**Polar metabolites in suspended particles from anticyclonic versus cyclonic eddy centres, 10 m above the deep chlorophyll maximum, North Pacific Subtropical Gyre**

Seawater was sampled around 6 pm at the centres of a neighbouring cyclonic and anticyclonic eddy in the North Pacific Subtropical Gyre and filtered onto 0.2 µm filters. Cyclonic eddies in the northern hemisphere lift deeper, nutrient-rich water towards the light. Anticyclonic eddies push it down. These samples come from 10 m above the deep chlorophyll maximum, and polar metabolites were measured by targeted HILIC mass spectrometry in negative ion mode.

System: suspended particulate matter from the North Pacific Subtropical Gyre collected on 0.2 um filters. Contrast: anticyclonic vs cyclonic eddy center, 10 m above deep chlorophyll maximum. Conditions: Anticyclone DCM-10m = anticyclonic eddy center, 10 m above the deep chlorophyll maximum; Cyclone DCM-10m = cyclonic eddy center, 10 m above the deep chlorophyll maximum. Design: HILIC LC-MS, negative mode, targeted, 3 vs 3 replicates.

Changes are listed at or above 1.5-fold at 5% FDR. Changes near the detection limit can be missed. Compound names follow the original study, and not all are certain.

Of 5 compounds tested, none was higher and 2 lower in “Anticyclone DCM-10m” than in “Cyclone DCM-10m”.

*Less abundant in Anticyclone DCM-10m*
Molecule	Fold	Same direction in
Isethionic acid	3.6x	3/3
Taurine	2.2x	3/3

Isethionate and taurine, two small sulfonates, are lower in the anticyclone. Values are per litre of seawater, so differences in the amount of particulate material between the eddies contribute alongside differences in community composition.